## Library-matched compounds in ethanol extracts of assorted simple and complex foods

A range of single-ingredient and mixed foods was extracted in ethanol, and the extracts were diluted and separated by reversed-phase liquid chromatography before tandem mass spectrometry in positive ion mode. Compounds were named by matching their fragment spectra against reference libraries, so the list covers only molecules that ionize well and have library entries, not the full chemical makeup of the foods.

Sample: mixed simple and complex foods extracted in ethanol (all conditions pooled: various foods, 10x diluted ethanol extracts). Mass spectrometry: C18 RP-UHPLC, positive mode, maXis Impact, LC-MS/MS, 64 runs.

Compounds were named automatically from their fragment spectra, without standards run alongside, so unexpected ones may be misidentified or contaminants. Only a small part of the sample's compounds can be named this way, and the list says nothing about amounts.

| Metabolite | Runs found in |
| --- | --- |
| Tryptophan | 49/64 |
| Tyrosine | 27/64 |
| Tetrahydroharman-3-carboxylic acid | 17/64 |
| Piperine | 16/64 |
| Piperanine | 12/64 |
| Piperolein B | 11/64 |
| Piperylin | 10/64 |
| Tyrosyl-proline | 8/64 |
| Glycerophosphocholine | 7/64 |
| Histidine | 5/64 |
| Riboflavin | 5/64 |
| Sinapine | 5/64 |
| Valylproline | 5/64 |
| Anserine | 4/64 |
| Citric acid | 4/64 |
| Nicotinamide | 4/64 |
| Pipernonaline | 4/64 |
| pyroGlu-Pro | 4/64 |
| Theobromine | 4/64 |

Five of the names (piperine, piperanine, piperolein B, piperylin and pipernonaline) are amide alkaloids of black pepper, so pepper or peppered dishes were likely among the foods. Several other compounds point to particular ingredients: theobromine is typical of cocoa, sinapine of mustard and other brassica seeds, and anserine of meat and fish muscle. Tetrahydroharman-3-carboxylic acid forms when tryptophan condenses with acetaldehyde and is known from fruits and fermented foods.